== Alsin (ALS2) in Homo sapiens ==

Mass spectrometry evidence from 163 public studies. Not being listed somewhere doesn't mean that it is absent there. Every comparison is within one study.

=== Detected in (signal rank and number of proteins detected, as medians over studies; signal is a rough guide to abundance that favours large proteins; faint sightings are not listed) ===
- saliva [#440 of 1000 (1 study)]
- hCMEC/D3 cells [#780 of 3200 (1 study)]
- prefrontal cortex [#1500 of 8500 (1 study)]
- adrenal gland [#1100 of 3600 (1 study)]
- D283 Med cells [#1900 of 9600 (1 study)]
- germinal vesicle oocytes [#1800 of 6000 (1 study)]
- 2-cell embryo [#2000 of 6100 (1 study)]
- TEX cells [#2100 of 6800 (1 study)]
- cerebellum [#1600 of 3700 (5 studies, 1100 to 2400)]
- white matter [#2400 of 6900 (1 study)]
- differentiated neural progenitor cells [#2300 of 5900 (1 study)]
- iPSC-derived retinal pigment epithelium [#2700 of 7600 (1 study)]
- medulloblastoma tumor [#2900 of 8300 (1 study)]
- iPSC-derived dopaminergic neurons [#3000 of 8800 (1 study)]
- KBM-7 cells [#2800 of 7500 (1 study)]
- iPSC-derived neuronal cells [#2900 of 7600 (1 study)]
- UPMD2 cells [#2100 of 3200 (1 study)]
- KCNR cells [#3500 of 8700 (1 study)]
- iPSC-derived neural cells [#3400 of 8300 (1 study)]
- cortical organoids [#2600 of 4900 (3 studies, 2500 to 2800)]
- SK-MEL-28 cells [#3900 of 11000 (1 study)]
- cerebral cortex [#3000 of 6200 (2 studies, 2900 to 3200)]
- entorhinal cortex [#2700 of 4800 (1 study)]
- HPAC cells [#3100 of 6100 (1 study)]
- medulloblastoma [#3500 of 7700 (2 studies, 2800 to 4100)]
- MAST109 cells [#3700 of 8700 (1 study)]
- induced neurons [#3500 of 7600 (3 studies, 2200 to 4100)]
- HL-60 cells [#2500 of 3700 (2 studies, 1200 to 3700)]
- Huh7 cells [#4200 of 9800 (3 studies, 4000 to 4300)]
- iPSC-derived cortical neurons [#2900 of 4600 (1 study)]
- perirhinal cortex [#3000 of 4900 (1 study)]
- LX-2 cells [#3600 of 7300 (2 studies, 2700 to 4600)]
- renal proximal tubular epithelial cells [#3400 of 6400 (1 study)]
- cerebral organoids [#3700 of 7700 (2 studies, 2900 to 4600)]
- mesangial cells [#3600 of 6800 (1 study)]
- embryonic stem cells [#4100 of 9000 (3 studies, 4000 to 4500)]
- renal proximal tubular epithelial cells (Homo sapiens with BK polyomavirus) [#3500 of 6400 (1 study)]
- Mast97 cells [#4100 of 8700 (1 study)]
- kidney tubular epithelial cells [#4200 of 9200 (1 study)]
- temporal cortex [#3100 of 4800 (2 studies, 2900 to 3300)]
- THP-1 macrophages (Homo sapiens with Vaccinia virus) [#3800 of 7200 (1 study)]
- hippocampal graft (Homo sapiens with Mus musculus) [#4000 of 7600 (1 study)]
- THP-1 macrophages [#3900 of 7100 (1 study)]
- PANC-1 cells [#3900 of 7200 (4 studies, 3000 to 5000)]
- OCI-AML5 cells [#3500 of 5900 (1 study)]
- cultured cancer cells [#4200 of 8300 (1 study)]
- pancreatic tumor [#4100 of 7600 (1 study)]
- TIG-3 cells [#3900 of 6700 (1 study)]
- CA1 region of hippocampus [#3500 of 5300 (1 study)]
- 1321N1 cells [#5000 of 11000 (1 study)]
- hTERT RPE-1 cells [#4200 of 7800 (2 studies, 3000 to 5500)]
- NB1 cells [#4400 of 8300 (2 studies, 2700 to 6200)]
- hippocampus [#3500 of 5300 (1 study)]
- iPSC-derived neurons [#4200 of 7500 (4 studies, 3300 to 4600)]
- COR-L24 cells [#4500 of 8500 (1 study)]
- iPSC-derived cardiomyocytes [#4500 of 8600 (2 studies, 2800 to 6200)]
- kidney cortex [#3800 of 6200 (1 study)]
- ME-1 cells [#3700 of 5800 (1 study)]
- MDA-MB-468 cells [#5100 of 11000 (1 study)]
- HFFF-TERT fibroblasts (Homo sapiens with human cytomegalovirus) [#4200 of 7300 (1 study)]
- ARPE-19 cells [#4500 of 8300 (1 study)]
- Huh7 cells (Homo sapiens with MERS coronavirus) [#4100 of 6900 (1 study)]
- mesenchymal stem cells [#4300 of 7500 (1 study)]
- brain [#3700 of 5500 (2 studies, 3000 to 4400)]
- MIA PaCa-2 cells [#4200 of 7000 (1 study)]
- retinal pigment epithelium [#4200 of 7100 (1 study)]
- BT-549 cells [#4400 of 7500 (1 study)]
- embryoid bodies [#4300 of 7200 (1 study)]
- SH-SY5Y cells [#4800 of 9000 (4 studies, 4100 to 5500)]
- iPSC-derived midbrain progenitor cells [#4200 of 6700 (1 study)]
- Merkel cell carcinoma xenograft tumor (Homo sapiens with Mus musculus) [#5300 of 11000 (1 study)]
- induced pluripotent stem cells [#4500 of 7900 (8 studies, middle half 4500 to 5200)]
- blastocyst [#4000 of 5800 (1 study)]
- fibroblasts (Homo sapiens with Murine respirovirus) [#4500 of 7300 (1 study)]
- fibroblasts [#4500 of 7300 (1 study)]
- placenta barrier model [#4400 of 7000 (1 study)]
- CD34+ hematopoietic stem/progenitor cells [#4400 of 7000 (1 study)]
- Jurkat cells [#4900 of 8400 (2 studies, 3400 to 6300)]
- HT-29 cells [#4600 of 7500 (1 study)]
- HEK293 cells [#5000 of 8700 (3 studies, 4900 to 5100)]
- PSN1 cells [#5100 of 8900 (1 study)]
- HEK293T cells [#4900 of 8300 (4 studies, 4000 to 6200)]
- HCT116 cells [#4800 of 8100 (4 studies, 3500 to 6000)]
- HFFF2 cells [#4400 of 6700 (1 study)]
- SW1990 cells [#4500 of 7000 (1 study)]
- foreskin fibroblasts [#4600 of 7200 (1 study)]
- LS180 cells [#5700 of 11000 (1 study)]
- intestinal organoid monolayers (Homo sapiens with microbial community) [#4400 of 6300 (1 study)]
- cardiac organoids [#4500 of 6600 (1 study)]
- A549 cells (Homo sapiens with Influenza A virus) [#5300 of 8800 (2 studies, 4700 to 5900)]
- osteosarcoma cells [#4800 of 7100 (1 study)]
- iPSC-derived astrocytes (Homo sapiens with JC polyomavirus) [#5000 of 7600 (1 study)]
- U2OS cells [#5100 of 7700 (2 studies, 4400 to 5700)]
- SUM159PT cells [#4900 of 7200 (1 study)]
- HUVEC [#5200 of 7900 (2 studies, 4400 to 6000)]
- endothelial colony forming cells [#5400 of 8300 (1 study)]
- RC-K8 cells [#5300 of 7800 (1 study)]
- mobilized peripheral blood CD34+ cells [#5500 of 8300 (1 study)]
- PC-3 cells [#5500 of 8300 (2 studies, 5200 to 5800)]
- JJN-3 cells [#5500 of 8400 (1 study)]
- HepG2 cells [#5500 of 8300 (2 studies, 5400 to 5700)]
- NCI-H929 cells [#5700 of 8500 (1 study)]
- K562 cells [#5600 of 8200 (2 studies, 5500 to 5700)]
- NALM-6 cells [#5600 of 8100 (1 study)]
- HT-1080 cells [#5900 of 8900 (1 study)]
- MDA-MB-231 cells [#6300 of 9400 (1 study)]
- iPSC-derived macrophages [#6200 of 9100 (1 study)]
- lung [#6500 of 9800 (2 studies, 5700 to 7300)]

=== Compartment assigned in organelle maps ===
- cytosol [NCI-H1975 cells, NCI-H727 cells, HEK293 cells, SGBS preadipocytes, iNeurons]
- cytosol, including cytoskeleton [HCC827 cells, MCF7 cells, NCI-H322 cells]

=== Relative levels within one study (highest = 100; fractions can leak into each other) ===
- HCC38 cells 100, HCC1143 cells 91, BT-20 cells 89, CAL-51 cells 85, down to SUM149PT cells 49
- PEER cells 100, BE-13 cells 89, A3 cells 85, CCRF-HSB-2 cells 82, down to KOPN-8 cells 34
- COR-L24 cells 100, TT cells 14
- PANC-1 cells 100, HPAC cells 98, SW1990 cells 37, MIA PaCa-2 cells 21, down to AsPC-1 cells 4

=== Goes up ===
- 10-week cortical organoids differentiated from human induced pluripotent stem cells vs human induced pluripotent stem cells (UCLiOO017-A-1 line); cortical organoids (IDMA medium) vs undifferentiated iPSCs: 2.5-fold (n=3)
- 10-week cortical organoids differentiated from human induced pluripotent stem cells vs human induced pluripotent stem cells (UCLiOO017-A-1 line); cortical organoids (BrainPhys medium) vs undifferentiated iPSCs: 1.8-fold (n=3)
- cultured human cells (FamC set); Torin plus ATR inhibitor vs Torin alone: 1.4-fold (n=4)
- embryoid bodies differentiated from human H9 embryonic stem cells vs human H9 embryonic stem cells; embryoid body differentiation vs undifferentiated stem cells: 1.3-fold (n=3)
- human foreskin fibroblast line hFF; SBDS siRNA vs AllStars control siRNA, 2 days: 1.7-fold (n=3)
- human HCC827 lung adenocarcinoma cells; gefitinib-resistant HCC827/GR vs parental HCC827: 1.8-fold (n=3)
- human HEK293 cells; COX6B1 knockout vs wild type: 1.6-fold (n=3)
- human HL-60 clone 15 cells; sodium butyrate plus IL-5 (5 days) vs undifferentiated: 1.7-fold (n=4)
- human hiPSC-derived Ngn2-induced neurons vs human hiPSCs; Ngn2-induced neurons (18 days) vs hiPSCs: 2.1-fold (n=2)
- human iPSC-derived cells carrying doxycycline-inducible NGN2, cultured feeder-free; day 7 of neuronal induction vs undifferentiated iPSCs: 1.9-fold (n=3)
- human iPSC-derived cells carrying doxycycline-inducible NGN2, cultured feeder-free; day 14 of neuronal induction vs undifferentiated iPSCs: 2.1-fold (n=3)
- human KOLF2.1J iPSCs differentiated into neurons in culture; day 7 of neuronal differentiation vs undifferentiated iPSCs: 1.5-fold (n=5)
- human KOLF2.1J iPSCs differentiated into neurons in culture; day 10 of neuronal differentiation vs undifferentiated iPSCs: 2-fold (n=5)
- human KOLF2.1J iPSCs differentiated into neurons in culture; day 14 of neuronal differentiation vs undifferentiated iPSCs: 2.3-fold (n=5)
- human KOLF2.1J iPSCs differentiated into neurons in culture; day 21 of neuronal differentiation vs undifferentiated iPSCs: 2.3-fold (n=5)
- human KOLF2.1J iPSCs differentiated into neurons in culture; day 28 of neuronal differentiation vs undifferentiated iPSCs: 2.3-fold (n=5)
- human Ff-I01 iPSCs differentiated into hepatocyte-like cells in 2D culture; day 4 of differentiation vs day 0 iPSCs: 1.5-fold (n=2)
- human Ff-I01 iPSCs differentiated into hepatocyte-like cells in 2D culture; day 21 of differentiation vs day 0 iPSCs: 1.6-fold (n=3)
- immortalized human KM155C25 skeletal muscle satellite cells; differentiation day 3 (72 h) vs proliferating myoblasts (day -1): 1.3-fold (n=3)
- immortalized human KM155C25 skeletal muscle satellite cells; differentiation day 4 (96 h) vs proliferating myoblasts (day -1): 1.4-fold (n=3)
- human LUHMES cells differentiated towards neurons in culture; day 15 of differentiation vs day 0, wild type: quantified only in WT day 15 (n=3)
- human MCF7 breast cancer cells; long-term estrogen-deprived (LTED) cells in their own estrogen-free medium vs parental cells in normal medium: 2-fold (n=3)
- human RC-K8 lymphoma cell clones; ZNF217 knockout vs wild type: 1.6-fold (n=4)
- human ReNcell neural stem cells differentiated into neurons; day 3 vs day 0 of neuronal induction, 2D culture: 1.4-fold (n=2)
- human ReNcell neural stem cells differentiated into neurons; day 8 vs day 0 of neuronal induction, 2D culture: 1.6-fold (n=2)
- human ReNcell neural stem cells differentiated into neurons; day 18 vs day 0 of neuronal induction, 2D culture: 1.6-fold (n=2)
- human ReNcell neural stem cells differentiated into neurons; day 8 vs day 0 of neuronal induction, 3D culture: 1.3-fold (n=2)
- human ReNcell neural stem cells differentiated into neurons; day 18 vs day 0 of neuronal induction, 3D culture: 1.4-fold (n=2)
- human SH-SY5Y neuroblastoma cells; differentiated vs undifferentiated, wild type: 2.8-fold (n=3)
- human SU-DHL-6 diffuse large B cell lymphoma cells; DOT1L inhibitor plus EZH2 inhibitor vs DMSO: 1.7-fold (n=4)

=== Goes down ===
- human HCT116 cells; indisulam (24 h) vs DMSO: 2.9-fold (n=6)
- human HEK293T cells; HBO1 overexpression vs empty vector: quantified only in vector control (n=3)
- human HMC3 microglial cells; narciclasine (24 h) vs DMSO: 1.6-fold (n=3)
- human Huh7 cells; 10 µM DUBTAC A1 (48 h) vs DMSO: 1.8-fold (n=3)
- proliferative early-passage human IMR90 lung fibroblasts; DMAG-17 (3 days) vs untreated: 2.1-fold (n=3)
- human K029A melanoma cells; chronic BRAF-inhibitor resistant vs parental, both DMSO-treated: 2.2-fold (n=3)
- human K562 cells stably transduced with a lentiviral vector; LIN28A overexpression vs empty vector: 1.9-fold (n=3)

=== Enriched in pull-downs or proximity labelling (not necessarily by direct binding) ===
- streptavidin pull-downs of APEX2-labelled proteins from human HEK293T cells expressing APEX2 fusion constructs; wild-type ZFP36L1-APEX2 pull-down vs GFP-APEX2 control: 5.4-fold (n=3)
- streptavidin pull-downs of APEX2-labelled proteins from human HEK293T cells expressing APEX2 fusion constructs; ZFP36L1 zinc-finger mutant-APEX2 pull-down vs GFP-APEX2 control: 2.9-fold (n=3)

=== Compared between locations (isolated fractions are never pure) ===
- cortical brain tissue of healthy adult humans; isolated cerebral vessels vs bulk cortical tissue: 2.8-fold lower (n=4)

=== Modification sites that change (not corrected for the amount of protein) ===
- S1335 phosphorylation (Q96Q42): human RPE1 epithelial cells; DYRK1B-SFB overexpression (doxycycline, 36 h) vs DYRK1B control line: 1.4-fold higher (n=2)
- S1335 phosphorylation (Q96Q42): human RPE-1 retinal pigment epithelial cells; DYRK1A(WT)-SFB overexpression vs parental: 2.8-fold higher (n=4)
- S1335 phosphorylation (Q96Q42): human RPE-1 retinal pigment epithelial cells; kinase-dead DYRK1A(K188R)-SFB vs wild-type DYRK1A-SFB overexpression: 3.1-fold lower (n=4)
- S1349 phosphorylation (Q96Q42): human ML-1 cells; 10% serum (10 min) vs untreated: 1.7-fold higher (n=4)
- S1349 phosphorylation (Q96Q42): human PANC-1 pancreatic carcinoma cells; vvDD-IL2 vaccinia virus infection vs mock: 1.4-fold higher (n=4)
- S1464 phosphorylation (Q96Q42): human 59M ovarian cancer cells; CT45 siRNA vs control siRNA, carboplatin: 5.8-fold lower (n=4)
- S1464 phosphorylation (Q96Q42): washed blood platelets from healthy adult volunteers; CRP-XL (10 µg/ml, 5 min) vs resting: 1.3-fold lower (n=5)
- S1464 phosphorylation (Q96Q42): differentiated human SGBS adipocytes at day 12; 2 µM rosiglitazone vs solvent control: 4.7-fold higher (n=4)
- S1464 phosphorylation (Q96Q42): human skin-derived mast cells cultured from skin; SCF (30 min) vs untreated: 3.5-fold higher (n=3)
- S1464 phosphorylation (Q96Q42): human skin-derived mast cells cultured from foreskin tissue; SCF (30 min) vs untreated: 3.5-fold higher (n=3)
- S353 phosphorylation (Q96Q42): human BL-2 Burkitt lymphoma cells; 30 min anti-IgM stimulation vs unstimulated, both with DMSO solvent: 2.3-fold higher (n=2)
- S353 and/or S356 phosphorylation (Q96Q42): human HCT116 cells; Salmonella infection (30 min) vs uninfected: 2.2-fold higher (n=3)
- S353 and/or S356 phosphorylation (Q96Q42): human HCT116 cells; Salmonella infection (2 h) vs uninfected: 1.6-fold higher (n=3)
- S466 phosphorylation (Q96Q42): human PANC-1 pancreatic carcinoma cells; vvDD-IL2 vaccinia virus infection vs mock: 1.4-fold lower (n=4)
- S466 phosphorylation (Q96Q42): human RC-K8 lymphoma cell clones; ZNF217 knockout vs wild type: 1.7-fold higher (n=4)
- S483 phosphorylation (Q96Q42): human 59M ovarian cancer cells; CT45 siRNA vs control siRNA, carboplatin: 1.8-fold lower (n=4)
- S483 phosphorylation (Q96Q42): human cardiac myocytes (HCM) in culture; 10% serum (10 min) vs untreated: 1.5-fold lower (n=4)
- S483 phosphorylation (Q96Q42): human hepatocellular carcinoma cells, phosphopeptide-enriched; glucagon vs vehicle: 4.3-fold higher (n=4)
- S483 phosphorylation (Q96Q42): human RPE1 epithelial cells; DYRK1B-SFB overexpression (doxycycline, 36 h) vs DYRK1B control line: 1.7-fold higher (n=2)
- S483 phosphorylation (Q96Q42): human pluripotent stem cells differentiating into cerebral organoids; 8 days vs 0 min of differentiation: 1.5-fold higher (n=4)
- S492 phosphorylation (Q96Q42): human 59M ovarian cancer cells; CT45 siRNA vs control siRNA, carboplatin: 1.8-fold lower (n=4)
- S492 phosphorylation (Q96Q42): human cardiac myocytes (HCM) in culture; 10% serum (10 min) vs untreated: 1.5-fold lower (n=4)
- S492 phosphorylation (Q96Q42): human NCI-H358 lung cancer cells; MRTX1257 (24 h) vs DMSO: 1.3-fold higher (n=4)
- S492 phosphorylation (Q96Q42): human HCT116 cells; Salmonella infection (30 min) vs uninfected: 1.6-fold lower (n=3)
- S492 phosphorylation (Q96Q42): human RPE1 epithelial cells; DYRK1B-SFB overexpression (doxycycline, 36 h) vs DYRK1B control line: 1.7-fold higher (n=2)
- S755 phosphorylation (Q96Q42): human WM239a melanoma cells stably transfected with empty vector; 100 nM trametinib (2 h) vs DMSO: 10-fold lower (n=4)
- S757 phosphorylation (Q96Q42): human WM239a melanoma cells stably transfected with empty vector; 100 nM trametinib (2 h) vs DMSO: 10-fold lower (n=4)
- S758 phosphorylation (Q96Q42): human WM239a melanoma cells stably transfected with empty vector; 100 nM trametinib (2 h) vs DMSO: 10-fold lower (n=4)
- Y747 phosphorylation (Q96Q42): human WM239a melanoma cells stably transfected with empty vector; 100 nM trametinib (2 h) vs DMSO: 9.9-fold lower (n=4)